== Chromosome segregation protein (Fjoh_2587), Flavobacterium johnsoniae ==

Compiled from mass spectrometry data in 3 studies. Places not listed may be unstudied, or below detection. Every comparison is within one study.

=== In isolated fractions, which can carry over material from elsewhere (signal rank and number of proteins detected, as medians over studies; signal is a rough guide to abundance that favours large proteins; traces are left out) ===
- cultured cells, soluble fraction	rank 140 of 2400 (1 study)
- cultured cells, membranes	rank 280 of 1700 (2 studies, 190 to 380)
- cultured cells, outer membrane	rank 420 of 1800 (1 study)